TG 16:1_36:2

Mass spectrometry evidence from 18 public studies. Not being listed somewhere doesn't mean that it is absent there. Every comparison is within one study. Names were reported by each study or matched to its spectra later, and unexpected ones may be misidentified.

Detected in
• blood plasma (Homo sapiens): 3 studies
• liver (Mus musculus): 2 studies
• blood serum (Bos taurus): 1 study
• melanoma xenograft tumor (Homo sapiens with Mus musculus): 1 study
• blood serum (Homo sapiens): 1 study
• adipose stem cells (Homo sapiens): 1 study
• umbilical cord blood plasma (Homo sapiens): 1 study
• MCF-7 cells (Homo sapiens): 1 study
• T-47D cells (Homo sapiens): 1 study
• feces (Homo sapiens): 1 study
• A549 cells (Homo sapiens): 1 study
• T3M4 cells (Homo sapiens): 1 study
• bone marrow-derived macrophages (Mus musculus): 1 study
• liver tumor (Mus musculus): 1 study
• blood plasma (Mus musculus): 1 study
• white adipose tissue (Myotis lucifugus): 1 study
• liver (Rattus norvegicus): 1 study

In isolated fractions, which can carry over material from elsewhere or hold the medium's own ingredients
• SH-SY5Y cells, endolysosomes (Homo sapiens): 1 study

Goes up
• bone marrow-derived macrophages from male C57BL/6J mice | acetylated LDL preload vs untreated | 6.6x (n=4)
• bone marrow-derived macrophages from male C57BL/6J mice | TLR2 ligand (48 h) vs untreated | 3.5x (n=4)
• bone marrow-derived macrophages from male C57BL/6J mice | TLR3 ligand (48 h) vs untreated | 15x (n=4)
• bone marrow-derived macrophages from male C57BL/6J mice | TLR4 ligand (48 h) vs untreated | 52x (n=4); this study has 7 more such comparisons
• bone marrow-derived macrophages differentiated in culture from C57BL/6J mice | TLR2 ligand (48 h) vs untreated | 3.7x (n=4)
• bone marrow-derived macrophages differentiated in culture from C57BL/6J mice | TLR3 ligand (48 h) vs untreated | 7.2x (n=4)
• bone marrow-derived macrophages differentiated in culture from C57BL/6J mice | TLR4 ligand (48 h) vs untreated | 7.1x (n=4)
• bone marrow-derived macrophages differentiated in culture from C57BL/6J mice | TLR7 ligand (48 h) vs untreated | 7.4x (n=4)
• bone marrow-derived macrophages differentiated in culture from C57BL/6J mice | TLR9 ligand (48 h) vs untreated | 3.9x (n=4)
• bone marrow-derived macrophages from C57BL/6J mice | TLR2 ligand (48 h) vs untreated, wild type | 4.6x (n=4)
• bone marrow-derived macrophages from C57BL/6J mice | TLR3 ligand (48 h) vs untreated, wild type | 4.4x (n=3)
• bone marrow-derived macrophages from C57BL/6J mice | TLR4 ligand (48 h) vs untreated, wild type | 8.2x (n=4)
• bone marrow-derived macrophages from C57BL/6J mice | TLR2 ligand (48 h) vs untreated, TRIF knockout | 4.5x (n=4); this study has 2 more such comparisons
• bone marrow-derived macrophages from C57BL/6J mice | TLR2 ligand (48 h) vs untreated | 3.8x (n=4)
• bone marrow-derived macrophages from C57BL/6J mice | TLR3 ligand (48 h) vs untreated | 14x (n=4)
• bone marrow-derived macrophages from C57BL/6J mice | TLR4 ligand (48 h) vs untreated | 9.5x (n=4)
• bone marrow-derived macrophages from C57BL/6J mice | TLR7 ligand (48 h) vs untreated | 13x (n=4)
• bone marrow-derived macrophages from C57BL/6J mice | TLR9 ligand (48 h) vs untreated | 5.8x (n=4)
• bone marrow-derived macrophages from C57BL/6J mice, wild-type | interferon-gamma vs untreated | 2.1x (n=4)
• bone marrow-derived macrophages from C57BL/6J mice, wild-type | TLR3 ligand vs untreated | 3.5x (n=4)
• bone marrow-derived macrophages from C57BL/6J mice, wild-type | TLR4 ligand vs untreated | 3x (n=4)
• bone marrow-derived macrophages from C57BL/6J mice, wild-type | TLR4 ligand plus interferon-gamma vs untreated | 7.9x (n=4); this study has 3 more such comparisons
• liver of adult male C57BL/6N mice | high fat diet vs control diet, both PBS injected | 7.9x (n=4)
• liver of adult male mice | chronic 10% CCl4 vs olive oil control | 3.6x (n=6)

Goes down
• plasma of mice bearing A375 human melanoma xenografts | long-chain triglyceride ketogenic diet vs control diet | 1.5x (n=11)
• plasma of mice bearing A375 human melanoma xenografts | LCT-MCT ketogenic diet vs control diet | 1.9x (n=10)
• plasma of mice bearing WM3000 human melanoma xenografts | long-chain triglyceride ketogenic diet vs control diet | 2.3x (n=12)
• plasma of mice bearing WM3000 human melanoma xenografts | LCT-MCT ketogenic diet vs control diet | 2.2x (n=12)
• human MCF-7 breast cancer cells | giredestrant (14 days) vs DMSO | 2.1x (n=4)
• human T-47D breast cancer cells | giredestrant (1 nM, 7 days) vs DMSO | 1.7x (n=4)
• human T-47D breast cancer cells | giredestrant plus palbociclib (7 days) vs DMSO | 3.4x (n=4)